Title: Chlorocebus sabaeus VPS33A Vacuolar protein sorting-associated protein 33A

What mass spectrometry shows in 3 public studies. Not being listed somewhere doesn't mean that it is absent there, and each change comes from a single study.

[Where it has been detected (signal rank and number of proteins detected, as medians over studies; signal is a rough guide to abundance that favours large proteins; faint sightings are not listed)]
Vero E6 cells (Chlorocebus sabaeus with Severe acute respiratory syndrome coronavirus 2) [no. 3100 of 5200 (2 studies, 2600 to 3600)]
Vero E6 cells [no. 3800 of 6100 (1 study)]
COS-7 cells [no. 4500 of 7900 (1 study)]